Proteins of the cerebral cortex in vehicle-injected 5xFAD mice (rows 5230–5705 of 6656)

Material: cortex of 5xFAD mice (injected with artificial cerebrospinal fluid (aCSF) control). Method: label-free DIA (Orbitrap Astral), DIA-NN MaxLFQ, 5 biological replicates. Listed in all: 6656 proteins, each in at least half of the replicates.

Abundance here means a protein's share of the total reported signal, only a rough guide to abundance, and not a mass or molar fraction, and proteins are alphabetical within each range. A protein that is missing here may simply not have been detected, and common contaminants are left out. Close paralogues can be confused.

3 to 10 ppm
4933434E20Rik (RIKEN cDNA 4933434E20 gene); Aars2 (Alanine--tRNA ligase, mitochondrial); Aasdhppt (L-aminoadipate-semialdehyde dehydrogenase-phosphopantetheinyl transferase); Abca8b (ABC-type organic anion transporter ABCA8B); Abca9 (ATP-binding cassette sub-family A member 9); Abcd1 (ATP-binding cassette sub-family D member 1); Abcd4 (Lysosomal cobalamin transporter ABCD4); Abhd13 (Protein ABHD13); Abi3 (ABI gene family member 3); Acad12 (Acyl-Coenzyme A dehydrogenase family, member 12); Acbd3 (Golgi resident protein GCP60); Acss3 (Acyl-CoA synthetase short-chain family member 3, mitochondrial); Adat1 (tRNA-specific adenosine deaminase 1); Adcy8 (Adenylate cyclase type 8); Adh1 (Alcohol dehydrogenase 1).
Adipor1 (Adiponectin receptor protein 1); Akt1s1 (Proline-rich AKT1 substrate 1); Alg12 (Dol-P-Man:Man(7)GlcNAc(2)-PP-Dol alpha-1,6-mannosyltransferase); Alg13 (UDP-N-acetylglucosamine transferase subunit ALG13); Alg3 (Dol-P-Man:Man(5)GlcNAc(2)-PP-Dol alpha-1,3-mannosyltransferase); Anapc10 (Anaphase-promoting complex subunit 10); Ankfy1 (Rabankyrin-5); Ankrd34b (Ankyrin repeat domain-containing protein 34B); Aox3 (Aldehyde oxidase 3); Ap4b1 (AP-4 complex subunit beta-1); Appbp2 (Amyloid protein-binding protein 2); Arap2 (Arf-GAP with Rho-GAP domain, ANK repeat and PH domain-containing protein 2); Arb2a (Cotranscriptional regulator ARB2A); Arhgap35 (Rho GTPase-activating protein 35); Arhgef4 (Rho guanine nucleotide exchange factor 4).
Arhgef6 (Rho guanine nucleotide exchange factor 6); Arl10 (ADP-ribosylation factor-like protein 10); Armcx2 (Armadillo repeat-containing X-linked protein 2); Arnt2 (Aryl hydrocarbon receptor nuclear translocator 2); Ash2l (Set1/Ash2 histone methyltransferase complex subunit ASH2); Atg4c (Cysteine protease ATG4C); Atp11a (Phospholipid-transporting ATPase IH); B3galnt1 (UDP-GalNAc:beta-1,3-N-acetylgalactosaminyltransferase 1); B3glct (Beta-1,3-glucosyltransferase); Baiap2l2 (BAR/IMD domain-containing adapter protein 2-like 2); Bcr (Breakpoint cluster region protein); Bicra (BRD4-interacting chromatin-remodeling complex-associated protein); Bltp3b (Bridge-like lipid transfer protein family member 3B); Bst2 (Bone marrow stromal antigen 2); Bysl (Bystin).
Cabin1 (Calcineurin binding protein 1); Cachd1 (VWFA and cache domain-containing protein 1); Cacul1 (CDK2-associated and cullin domain-containing protein 1); Camk2g (Calcium/calmodulin-dependent protein kinase type II subunit gamma); Casp7 (Caspase-7); Cavin1 (Caveolae-associated protein 1); Cavin3 (Caveolae-associated protein 3); Ccar1 (Cell division cycle and apoptosis regulator protein 1); Ccdc25 (Coiled-coil domain-containing protein 25); Ccdc92 (Coiled-coil domain-containing protein 92); Cd48 (CD48 antigen); Cd84 (SLAM family member 5); Cd93 (Complement component C1q receptor); Cdc34 (Ubiquitin-conjugating enzyme E2 R1); Cdc42bpb (Serine/threonine-protein kinase MRCK beta).
Cdh10 (Cadherin-10); Cdh8 (Cadherin-8); Cdk13 (Cyclin-dependent kinase 13); Cdkl5 (Cyclin-dependent kinase-like 5); Cep170b (Centrosomal protein of 170 kDa protein B); Cers6 (Ceramide synthase 6); Cfap90 (Cilia- and flagella-associated protein 90); Champ1 (Chromosome alignment-maintaining phosphoprotein 1); Chchd1 (Small ribosomal subunit protein mS37); Chchd5 (Coiled-coil-helix-coiled-coil-helix domain-containing protein 5); Chi3l1 (Chitinase-3-like protein 1); Cldn3 (Claudin-3); Clgn (Calmegin); Clstn3 (Calsyntenin-3); Cnn1 (Calponin-1).
Cntf (Ciliary neurotrophic factor); Cntn3 (Contactin-3); Cobl (Protein cordon-bleu); Col4a2 (Collagen alpha-2(IV) chain); Colec12 (Collectin-12); Coro2b (Coronin-2B); Ctdp1 (RNA polymerase II subunit A C-terminal domain phosphatase); Ctnnal1 (Alpha-catulin); Ctu2 (Cytoplasmic tRNA 2-thiolation protein 2); Cuedc1 (CUE domain-containing protein 1); Cyb5r2 (NADH-cytochrome b5 reductase 2); Cyld (Ubiquitin carboxyl-terminal hydrolase CYLD); D3Ertd751e (UPF0462 protein C4orf33 homolog); Dcaf7 (DDB1- and CUL4-associated factor 7); Ddo (D-aspartate oxidase).
Ddx21 (Nucleolar RNA helicase 2); Ddx46 (Probable ATP-dependent RNA helicase DDX46); Dennd1a (DENN domain-containing protein 1A); Dennd6b (Protein DENND6B); Dhfr (Dihydrofolate reductase); Dhx9 (ATP-dependent RNA helicase A); Dip2c (Dip2c protein); Dipk1a (Divergent protein kinase domain 1A); Disp2 (Protein dispatched homolog 2); Dnaja2 (DnaJ homolog subfamily A member 2); Dnajc10 (DnaJ homolog subfamily C member 10); Dnase2 (Deoxyribonuclease-2-alpha); Dnttip1 (Deoxynucleotidyltransferase terminal-interacting protein 1); Dnttip2 (Deoxynucleotidyltransferase terminal-interacting protein 2); Dpp8 (Dipeptidyl peptidase 8).
Dusp12 (Dual specificity protein phosphatase 12); Dync2li1 (Cytoplasmic dynein 2 light intermediate chain 1); Edc3 (Enhancer of mRNA-decapping protein 3); Ehbp1 (EH domain-binding protein 1); Elavl2 (ELAV-like protein 2); Elfn1 (Protein ELFN1); Elp5 (Elongator complex protein 5); Emc10 (ER membrane protein complex subunit 10); Eng (Endoglin); Epha5 (Ephrin type-A receptor 5); Erbin (Erbin); Erich5 (Glutamate-rich protein 5); Ext2 (Exostosin-2); Extl3 (Exostosin-like 3); Faim (Fas apoptotic inhibitory molecule 1).
Fam114a1 (Protein Noxp20); Fam210b (Protein FAM210B, mitochondrial); Fas (Tumor necrosis factor receptor superfamily member 6); Fbxo21 (F-box only protein 21); Fgb (Fibrinogen beta chain); Fgd3 (FYVE, RhoGEF and PH domain-containing protein 3); Fgfr1op2 (FGFR1 oncogene partner 2 homolog); Fgfr3 (Fibroblast growth factor receptor 3); Fkbp10 (Peptidyl-prolyl cis-trans isomerase FKBP10); Fnbp1l (Formin-binding protein 1-like); Fut8 (Alpha-(1,6)-fucosyltransferase); Fyn (Tyrosine-protein kinase Fyn); Gabrg1 (Gamma-aminobutyric acid receptor subunit gamma-1); Galnt18 (Polypeptide N-acetylgalactosaminyltransferase 18); Galnt3 (Polypeptide N-acetylgalactosaminyltransferase 3).
Gas2 (Growth arrest-specific protein 2); Gas6 (Growth arrest-specific protein 6); Gfm2 (Ribosome-releasing factor 2, mitochondrial); Gfod1 (Glucose-fructose oxidoreductase domain-containing protein 1); Ggt5 (Glutathione hydrolase 5 proenzyme); Glt8d1 (Glycosyltransferase 8 domain-containing protein 1); Gm12250 (Interferon-gamma-inducible GTPase 10); Gm5431 (Predicted gene 5431); Gmeb1 (Glucocorticoid modulatory element-binding protein 1); Gmpr2 (GMP reductase 2); Golgb1 (Golgin B1); Gorasp1 (Golgi reassembly-stacking protein 1); Gpat3 (Glycerol-3-phosphate acyltransferase 3); Gpc5 (Glypican-5); Gpkow (G-patch domain and KOW motifs-containing protein).
Gpn1 (GPN-loop GTPase 1); Gpr26 (G-protein coupled receptor 26); Grin2b (Glutamate receptor ionotropic, NMDA 2B); Grin3a (Glutamate receptor ionotropic, NMDA 3A); Grp (Gastrin-releasing peptide); Gtpbp3 (5-taurinomethyluridine-[tRNA] synthase subunit GTPB3, mitochondrial); Habp4 (Intracellular hyaluronan-binding protein 4); Herc3 (Hect domain and RLD 3); Hnrnph1 (Heterogeneous nuclear ribonucleoprotein H); Hnrnpul1 (Heterogeneous nuclear ribonucleoprotein U-like protein 1); Hook3 (Protein Hook homolog 3); Hs6st3 (Heparan-sulfate 6-O-sulfotransferase 3); Hsf1 (Heat shock factor protein 1); Hspa14 (Heat shock 70 kDa protein 14); Hspbap1 (HSPB1-associated protein 1).
Htr1a (5-hydroxytryptamine receptor 1A); Htr1f (5-hydroxytryptamine receptor 1F); Htra2 (Serine protease HTRA2, mitochondrial); Icoslg (ICOS ligand); Idua (Alpha-L-iduronidase); Ift88 (Intraflagellar transport protein 88 homolog); Ighv1-81 (Immunoglobulin heavy variable 1-81); Ighv6-3 (Immunoglobulin heavy variable 6-3); Igkv12-44 (Immunoglobulin kappa variable 12-44); Igsf1 (Immunoglobulin superfamily member 1); Igsf21 (Immunoglobulin superfamily member 21); Ildr2 (Immunoglobulin-like domain-containing receptor 2); Ilk (Scaffold protein ILK); Ints9 (Integrator complex subunit 9); Ipo8 (Importin-8).
Iqsec1 (IQ motif and SEC7 domain-containing protein 1); Itch (E3 ubiquitin-protein ligase Itchy); Itgal (Integrin alpha-L); Itsn2 (Intersectin-2); Kat2a (Histone acetyltransferase KAT2A); Kat8 (Histone acetyltransferase KAT8); Kcna4 (Potassium voltage-gated channel subfamily A member 4); Kcnab3 (Potassium voltage-gated channel, shaker-related subfamily, beta member 3); Kcnk10 (Potassium channel subfamily K member 10); Kif5a (Kinesin heavy chain isoform 5A); Kifap3 (Kinesin-associated protein 3); Klc4 (Kinesin light chain 4); Klhl2 (Kelch-like protein 2); Kndc1 (Kinase non-catalytic C-lobe domain-containing protein 1); Kpna2 (Importin subunit alpha-1).
Kpna6 (Importin subunit alpha-7); Ksr1 (Kinase suppressor of Ras 1); Ktn1 (Kinectin); L3hypdh (Trans-L-3-hydroxyproline dehydratase); Larp1 (La-related protein 1); Larp4 (La-related protein 4); Lcn2 (Neutrophil gelatinase-associated lipocalin); Lemd2 (LEM domain-containing protein 2); Lix1 (Protein limb expression 1 homolog); Lpp (Lipoma-preferred partner homolog); Lrig1 (Leucine-rich repeats and immunoglobulin-like domains protein 1); Lrrc8b (Volume-regulated anion channel subunit LRRC8B); Lrrc8d (Volume-regulated anion channel subunit LRRC8D); Lrrtm3 (Leucine-rich repeat transmembrane neuronal protein 3); Lsm1 (U6 snRNA-associated Sm-like protein LSm1).
Luzp1 (Leucine zipper protein 1); Luzp2 (Leucine zipper protein 2); Ly75 (Lymphocyte antigen 75); Magee1 (Melanoma-associated antigen E1); Magt1 (Dolichyl-diphosphooligosaccharide--protein glycosyltransferase subunit MAGT1); Maneal (Glycoprotein endo-alpha-1,2-mannosidase-like protein); Map3k5 (Mitogen-activated protein kinase kinase kinase 5); Map9 (Microtubule-associated protein 9); Mark3 (MAP/microtubule affinity-regulating kinase 3); Mbd3 (Methyl-CpG-binding domain protein 3); Mcmbp (Mini-chromosome maintenance complex-binding protein); Mdc1 (Mediator of DNA damage checkpoint protein 1); Med30 (Mediator of RNA polymerase II transcription subunit 30); Med9 (Mediator of RNA polymerase II transcription subunit 9); Mettl13 (eEF1A lysine and N-terminal methyltransferase).
Mettl3 (N(6)-adenosine-methyltransferase catalytic subunit METTL3); Mfsd9 (Major facilitator superfamily domain-containing protein 9); Mgat3 (Beta-1,4-mannosyl-glycoprotein 4-beta-N-acetylglucosaminyltransferase); Mia2 (Melanoma inhibitory activity protein 2); Mical1 ([F-actin]-monooxygenase MICAL1); Mif4gd (MIF4G domain-containing protein); Milr1 (Allergin-1); Mlkl (Mixed lineage kinase domain-like protein); Mmrn2 (Multimerin-2); Mobp (Myelin-associated oligodendrocyte basic protein); Mpeg1 (Macrophage-expressed gene 1 protein); Mrpl11 (Large ribosomal subunit protein uL11m); Mrpl46 (Large ribosomal subunit protein mL46); Mrpl47 (Large ribosomal subunit protein uL29m); Mrps15 (Small ribosomal subunit protein uS15m).
Mrps26 (Small ribosomal subunit protein mS26); Mta1 (Metastasis-associated protein MTA1); Mtmr12 (Myotubularin-related protein 12); Mttp (Microsomal triglyceride transfer protein large subunit); Myh14 (Myosin-14); Myl6b (Myosin light chain 6B); Myo18a (Unconventional myosin-XVIIIa); Naa12 (N-terminal amino-acid N(alpha)-acetyltransferase NatA); Nacad (NAC-alpha domain-containing protein 1); Nat2 (Arylamine N-acetyltransferase 2); Natd1 (Protein NATD1); Nbeal1 (Neurobeachin like 1); Ncoa2 (Nuclear receptor coactivator 2); Ncor2 (Nuclear receptor corepressor 2); Nhsl2 (NHS-like protein 2).
Nid1 (Nidogen-1); Nrf1 (Nuclear respiratory factor 1); Ntan1 (Protein N-terminal asparagine amidohydrolase); Nup42 (Nucleoporin NUP42); Nxn (Nucleoredoxin); Nyap1 (Neuronal tyrosine-phosphorylated phosphoinositide-3-kinase adapter 1); Orai2 (Protein orai-2); Orc4 (Origin recognition complex subunit 4); Osbpl11 (Oxysterol-binding protein-related protein 11); Pabpn1 (Polyadenylate-binding protein 2); Pacc1 (Proton-activated chloride channel); Pacsin2 (Protein kinase C and casein kinase substrate in neurons protein 2); Pacsin3 (Protein kinase C and casein kinase II substrate protein 3); Paqr6 (Membrane progestin receptor delta); Parp12 (Protein mono-ADP-ribosyltransferase PARP12).
Parvb (Beta-parvin); Paxx (Protein PAXX); Pbxip1 (Pre-B-cell leukemia transcription factor-interacting protein 1); Pcdhga5 (Protocadherin gamma A5); Pde12 (2',5'-phosphodiesterase 12); Pde5a (cGMP-specific 3',5'-cyclic phosphodiesterase); Pdf (Peptide deformylase, mitochondrial); Pdgfrb (Platelet-derived growth factor receptor beta); Pdzd11 (PDZ domain-containing protein 11); Pet100 (Protein PET100 homolog, mitochondrial); Pex10 (Peroxisome biogenesis factor 10); Pex2 (Peroxisome biogenesis factor 2); Pex26 (Peroxisome assembly protein 26); Pex39 (Peroxisomal biogenesis factor 39); Phactr3 (Phosphatase and actin regulator 3).
Phlda3 (Pleckstrin homology-like domain family A member 3); Phlpp1 (PH domain leucine-rich repeat-containing protein phosphatase 1); Phykpl (5-phosphohydroxy-L-lysine phospho-lyase); Pid1 (PTB-containing, cubilin and LRP1-interacting protein); Pigb (GPI alpha-1,2-mannosyltransferase 3); Pigk (GPI-anchor transamidase); Pign (GPI ethanolamine phosphate transferase 1); Pink1 (Serine/threonine-protein kinase PINK1, mitochondrial); Pkn1 (Serine/threonine-protein kinase N1); Pld2 (Phospholipase D2); Plekhg5 (Pleckstrin homology domain-containing family G member 5); Plod1 (Procollagen-lysine,2-oxoglutarate 5-dioxygenase 1); Plpp4 (Phospholipid phosphatase 4); Plrg1 (Pleiotropic regulator 1); Plxna3 (Plexin-A3).
Pmvk (Phosphomevalonate kinase); Podxl2 (Podocalyxin-like protein 2); Pold3 (DNA polymerase delta subunit 3); Ppat (Amidophosphoribosyltransferase); Ppp1r37 (Protein phosphatase 1 regulatory subunit 37); Ppp1r8 (Nuclear inhibitor of protein phosphatase 1); Ppp1r9a (Protein phosphatase 1, regulatory subunit 9A); Ppp2r2c (Serine/threonine-protein phosphatase 2A 55 kDa regulatory subunit B gamma isoform); Ppp4r1 (Serine/threonine-protein phosphatase 4 regulatory subunit 1); Prkca (Protein kinase C alpha type); Prmt9 (Protein arginine N-methyltransferase 9); Prrc2b (Protein PRRC2B); Psd (PH and SEC7 domain-containing protein 1); Psmd10 (26S proteasome non-ATPase regulatory subunit 10); Ptgr1 (Prostaglandin reductase 1).
Ptp4a3 (Protein tyrosine phosphatase type IVA 3); Ptpro (Receptor-type tyrosine-protein phosphatase O); Ptx3 (Pentraxin-related protein PTX3); Pus10 (tRNA pseudouridine synthase Pus10); Pycr1 (Pyrroline-5-carboxylate reductase 1, mitochondrial); Q0VG49 (Uncharacterized protein C15orf61 homolog); Q91WE4 (UPF0729 protein C18orf32 homolog); Qtrt2 (Queuine tRNA-ribosyltransferase accessory subunit 2); Rab11a (Ras-related protein Rab-11A); Rab11fip2 (Rab11 family-interacting protein 2); Rab29 (Ras-related protein Rab-7L1); Rab34 (Ras-related protein Rab-34); Rab37 (RAB37, member RAS oncogene family); Rab43 (Ras-related protein Rab-43); Ralgapb (Ral GTPase-activating protein subunit beta).
Ranbp10 (Ran-binding protein 10); Rasgrf1 (Ras-specific guanine nucleotide-releasing factor 1); Rasgrp1 (RAS guanyl-releasing protein 1); Rbfox1 (RNA binding protein fox-1 homolog 1); Rbl2 (Retinoblastoma-like protein 2); Rbm26 (RNA-binding protein 26); Rbm27 (RNA-binding protein 27); Rbm3 (RNA-binding protein 3); Rbm4b (RNA-binding protein 4B); Rbm8a (RNA-binding protein 8A); Rbms1 (RNA-binding motif, single-stranded-interacting protein 1); Rbpms (RNA-binding protein with multiple splicing); Rcor1 (REST corepressor 1); Renbp (N-acylglucosamine 2-epimerase); Retreg1 (Reticulophagy regulator 1).
Rex1bd (Required for excision 1-B domain-containing protein); Rgn (Regucalcin); Rgs3 (Regulator of G-protein signaling 3); Rnaseh2c (Ribonuclease H2 subunit C); Rnf149 (E3 ubiquitin-protein ligase RNF149); Rnf157 (E3 ubiquitin ligase Rnf157); Rnft2 (RING finger and transmembrane domain-containing protein 2); Rpl11 (Large ribosomal subunit protein uL5); Rpl22 (Large ribosomal subunit protein eL22); Rpl6 (Large ribosomal subunit protein eL6); Rps6ka2 (Ribosomal protein S6 kinase alpha-2); Rrn3 (RNA polymerase I-specific transcription initiation factor RRN3); S100a16 (Protein S100-A16); Samd12 (Sterile alpha motif domain-containing protein 12); Samd4b (Protein Smaug homolog 2).
Scaf8 (SR-related and CTD-associated factor 8); Scyl1 (N-terminal kinase-like protein); Sdk1 (Protein sidekick-1); Sec24d (SEC24 homolog D, COPII coat complex component); Seh1l (Nucleoporin SEH1); Sema6b (Semaphorin-6B); Serpinb1b (Leukocyte elastase inhibitor B); Serpinf2 (Alpha-2-antiplasmin); Sf3b6 (Splicing factor 3B subunit 6); Sgcb (Beta-sarcoglycan); Sh3pxd2b (SH3 and PX domain-containing protein 2B); Sh3rf1 (E3 ubiquitin-protein ligase SH3RF1); Shtn1 (Shootin-1); Sin3a (Paired amphipathic helix protein Sin3a); Skic2 (Superkiller complex protein 2).
Slain1 (SLAIN motif-containing protein 1); Slc10a4 (Sodium/bile acid cotransporter 4); Slc15a4 (Solute carrier family 15 member 4); Slc16a7 (Monocarboxylate transporter 2); Slc22a6 (Solute carrier family 22 member 6); Slc38a10 (Solute carrier family 38 member 10); Slc39a11 (Zinc transporter ZIP11); Slc5a5 (Sodium/iodide cotransporter); Slc67a1 (Solute carrier family 22 member 18); Slc6a13 (Sodium- and chloride-dependent GABA transporter 2); Slc7a10 (Asc-type amino acid transporter 1); Slc7a4 (Cationic amino acid transporter 4); Slco2b1 (Solute carrier organic anion transporter family member 2B1); Slco3a1 (Solute carrier organic anion transporter family member 3A1); Slmap (Sarcolemmal membrane-associated protein).
Smad3 (Mothers against decapentaplegic homolog 3); Smarcc1 (SWI/SNF complex subunit SMARCC1); Smg8 (Nonsense-mediated mRNA decay factor SMG8); Smim7 (Small integral membrane protein 7); Smpd2 (Sphingomyelin phosphodiesterase 2); Snn (Stannin); Snrpa1 (U2 small nuclear ribonucleoprotein A'); Snx18 (Sorting nexin-18); Sobp (Sine oculis-binding protein homolog); Sos2 (Son of sevenless homolog 2); Specc1 (Cytospin-B); Spin1 (Spindlin-1); Srebf2 (Sterol regulatory element-binding protein 2); Steep1 (STING ER exit protein); Stx5 (Syntaxin-5).
Sumf1 (Formylglycine-generating enzyme); Syndig1 (Synapse differentiation-inducing gene protein 1); Tac3 (Tachykinin-3); Tacc2 (Transforming acidic coiled-coil-containing protein 2); Taf12 (Transcription initiation factor TFIID subunit 12); Tango6 (Transport and Golgi organization protein 6 homolog); Tbxas1 (Thromboxane-A synthase); Tcaf1 (TRPM8 channel-associated factor 1); TCAIM (T-cell activation inhibitor, mitochondrial); Tcf20 (Transcription factor 20); Tdrp (Testis development-related protein); Tecpr2 (Tectonin beta-propeller repeat containing 2); Tenm4 (Teneurin-4); Tgoln1 (Trans-Golgi network integral membrane protein 1); Thbs4 (Thrombospondin-4).
Thrap3 (Thyroid hormone receptor-associated protein 3); Thumpd3 (tRNA (guanine(6)-N(2))-methyltransferase THUMP3); Tk2 (Thymidine kinase 2, mitochondrial); Tlcd3b (Ceramide synthase); Tmem100 (Transmembrane protein 100); Tmem129 (E3 ubiquitin-protein ligase TM129); Tmem144 (Transmembrane protein 144); Tmem145 (Transmembrane protein 145); Tmem161a (Transmembrane protein 161A); Tmem165 (Putative divalent cation/proton antiporter TMEM165); Tmem178a (Transmembrane protein 178A); Tmem63a (Mechanosensitive cation channel TMEM63A); Tmem67 (Meckelin); Tor1b (Torsin-1B); Tox4 (TOX high mobility group box family member 4).
Trim13 (E3 ubiquitin-protein ligase TRIM13); Trim32 (E3 ubiquitin-protein ligase TRIM32); Trim9 (E3 ubiquitin-protein ligase TRIM9); Trpc6 (Short transient receptor potential channel 6); Ttl (Tubulin--tyrosine ligase); Tvp23b (Golgi apparatus membrane protein TVP23 homolog B); Tyro3 (Tyrosine-protein kinase receptor TYRO3); Ube2l6 (Ubiquitin/ISG15-conjugating enzyme E2 L6); Ubr2 (E3 ubiquitin-protein ligase UBR2); Uck2 (Uridine-cytidine kinase 2); Unc5a (Netrin receptor UNC5A); Unc5c (Netrin receptor UNC5C); Upf1 (Regulator of nonsense transcripts 1); Use1 (Vesicle transport protein USE1); Usp4 (Ubiquitin carboxyl-terminal hydrolase 4).
Vasn (Vasorin); Vgll4 (Transcription cofactor vestigial-like protein 4); Vhl (von Hippel-Lindau disease tumor suppressor); Vps13d (Vacuolar protein sorting 13D); Vps26c (Vacuolar protein sorting-associated protein 26C); Vps39 (Vam6/Vps39-like protein); Vstm2a (V-set and transmembrane domain-containing protein 2A); Wbp11 (WW domain-binding protein 11); Wdr47 (WD repeat-containing protein 47); Wdr89 (WD repeat-containing protein 89); Wdr91 (WD repeat-containing protein 91); Wnk3 (Serine/threonine-protein kinase WNK3); Xrcc1 (DNA repair protein XRCC1); Xrcc5 (X-ray repair cross-complementing protein 5); Yars2 (Tyrosine--tRNA ligase, mitochondrial).
Ybx1 (Y-box-binding protein 1); Yipf2 (Protein YIPF2); Ylpm1 (YLP motif-containing protein 1); Ythdf3 (YTH domain-containing family protein 3); Zc3h14 (Zinc finger CCCH domain-containing protein 14); Zftraf1 (Zinc finger TRAF-type-containing protein 1); Zhx2 (Zinc fingers and homeoboxes protein 2); Zmynd8 (Zinc finger, MYND-type containing 8); Znf598 (E3 ubiquitin-protein ligase ZNF598); Znf703 (Zinc finger protein 703); Zscan18 (Zinc finger and SCAN domain containing 18).